XP_020940443.1 transforming growth factor-beta-induced protein ig-h3, Sus scrofa

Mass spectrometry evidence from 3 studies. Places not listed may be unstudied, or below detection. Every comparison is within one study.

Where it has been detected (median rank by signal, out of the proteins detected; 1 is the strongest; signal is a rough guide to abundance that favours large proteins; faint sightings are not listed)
* maxillary alveolar bone  no. 81 of 430 (1 study)
* mandibular alveolar bone  no. 79 of 400 (1 study)
* skeletal muscle  no. 380 of 1800 (2 studies, 250 to 500)
* skeletal muscle (thigh)  no. 540 of 1700 (1 study)
* skeletal muscle (upper arm)  no. 630 of 1600 (1 study)
* biceps femoris muscle  no. 550 of 910 (1 study)
* heart  no. 780 of 1300 (2 studies, 480 to 1100)

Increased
* DMD exon 52 deletion vs wild type, younger than 1 week, in skeletal muscle of domestic pigs: 2.6-fold (n=4)